Toxoplasma gondii TGGT1_305160 Histone H2B [A0A125YHE1]

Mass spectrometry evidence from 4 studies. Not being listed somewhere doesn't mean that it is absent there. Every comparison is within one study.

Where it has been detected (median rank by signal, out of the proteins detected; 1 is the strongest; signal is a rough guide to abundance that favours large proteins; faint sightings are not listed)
- cultured cells — no. 30 of 2600 (1 study)
- tachyzoites — no. 76 of 4800 (2 studies, 37 to 120)

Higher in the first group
- Toxoplasma gondii infection vs uninfected — cultured human cells — quantified only in infected (n=6)
- Toxoplasma gondii infection vs uninfected — mitochondria enriched from cultured human cells — quantified only in infected (n=3)